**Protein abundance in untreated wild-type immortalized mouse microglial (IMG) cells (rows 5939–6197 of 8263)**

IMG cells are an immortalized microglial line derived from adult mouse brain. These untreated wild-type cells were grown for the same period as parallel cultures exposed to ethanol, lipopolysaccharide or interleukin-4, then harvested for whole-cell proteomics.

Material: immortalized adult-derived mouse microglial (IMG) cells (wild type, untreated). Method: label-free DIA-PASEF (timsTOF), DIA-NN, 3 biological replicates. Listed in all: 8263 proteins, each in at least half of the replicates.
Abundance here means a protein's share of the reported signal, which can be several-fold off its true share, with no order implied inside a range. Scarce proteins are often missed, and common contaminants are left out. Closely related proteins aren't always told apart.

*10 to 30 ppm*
• 1110059E24Rik
• 1600014C10Rik
• 2700097O09Rik
• 4930430F08Rik
• Abhd5
• Adck5
• Alas1
• Aldh1l1
• Alg13
• Aoah
• Aplf
• Arap3
• Arhgef11
• Arl5a
• B3galt6
• Bap1
• Bcl7c
• Bclaf3
• Bora
• Brca1
• Btg1
• C1qb
• C9orf72
• Castor2
• Cbll1
• Ccdc51
• Ccdc59
• Ccdc66
• Cd300lf
• Cdca2
• Cenpb
• Cenpc
• Cep192
• Cetn3
• Cgnl1
• Chmp2a
• Chmp7
• Clasrp
• Clcn3
• Clk1
• Cln3
• Cnnm4
• Cnot6
• Commd5
• Coq7
• Cript
• Ctif
• Dapk3
• Ddias
• Depdc7
• Dgkq
• Dhx40
• Dnajc17
• Dusp12
• Eaf1
• Egln1
• Eif4a2
• Elp5
• Eppk1
• Erf
• Eya4
• Fbxo30
• Fgfr1op2
• Firrm
• Fnip1
• Gabarapl1
• Gabpb2
• Gan
• Garre1
• Gemin2
• Gen1
• Ghdc
• Gm14326
• Gon4l
• Gpr107
• Gramd4
• Gstt2
• Gtf2a2
• H2-T23
• Hdac4
• Helz
• Hook3
• Hps3
• Hscb
• Hspbap1
• Hycc1
• Ica1
• Ice2
• Icmt
• Ifnar1
• Ilrun
• Ina
• Insr
• Irf2
• Irgq
• Itm2c
• Itpripl2
• Kif13a
• Kifc5b
• Klf13
• Klhl6
• Klhl7
• Lcmt2
• Lgals9
• Lmbrd2
• Lrrc20
• Lztfl1
• Mafb
• Map1a
• Map2k6
• Map4k5
• Mapk7
• Mblac1
• Meaf6
• Mettl2
• Mff
• Mindy2
• Mis18bp1
• Mlx
• Mrps18c
• Mrs2
• Mtatp6
• Mtmr14
• Mtmr4
• Mtrf1l
• Mug2
• Myo18b
• Myo9b
• Nckipsd
• Ncoa1
• Nek4
• Neu1
• Nf2
• Nfat5
• Nfatc3
• Nfil3
• Nlrx1
• Nsmce1
• Ntaq1
• Nudt7
• Obi1
• Orc6
• Osbpl2
• Padi2
• Paxip1
• Pcif1
• Pdss2
• Peli1
• Pex16
• Pfdn6
• Phldb1
• Phykpl
• Pick1
• Pigq
• Pigx
• Pnisr
• Pol
• Polg
• Ppp1r13l
• Ptpn9
• Qser1
• Rab2b
• Rad54b
• Rai14
• Rapgef1
• Rbms2
• Repin1
• Rere
• Rhbdf2
• Rhof
• Ripk3
• Rnf19b
• Rps6kb2
• Rrn3
• Rsbn1l
• Rsrp1
• Samd4b
• Sanbr
• Scrn2
• Sdf4
• Sec22a
• Secisbp2
• Setd6
• Sh3bp2
• Shkbp1
• Sin3b
• Sinhcaf
• Sipa1l1
• Slc25a19
• Slc25a44
• Slc28a2
• Slc35b1
• Slc37a1
• Slc37a4
• Slc9a7
• Slfn2
• Smim12
• Sp2
• Specc1l
• Srebf2
• Srf
• Stard4
• Stat2
• Stau2
• Stim2
• Sugp2
• Synj2
• Szrd1
• Taf8
• Taok2
• Thnsl1
• Tifa
• Tlr3
• Tmed8
• Tmem222
• Tmem242
• Tmem50b
• Tmem9b
• Tmppe
• Tmub2
• Tomm40l
• Tonsl
• Traf6
• Traf7
• Trim26
• Trim35
• Trim47
• Trim65
• Trpc2
• Ttc7a
• Txndc16
• Tyk2
• Uimc1
• Unc13a
• Unk
• Usb1
• Usp32
• Usp37
• Vcpkmt
• Vps13b
• Vps8
• Wwox
• Xylt1
• Yipf6
• Zbtb11
• Zc3h12c
• Zdhhc21
• Zfp444
• Zfyve16
• Zfyve26
• Zmat3
• Znf219
• Znf277
• Znf318
• Znf385a
• Znf668
• Znf710
• Znf787
• Zscan26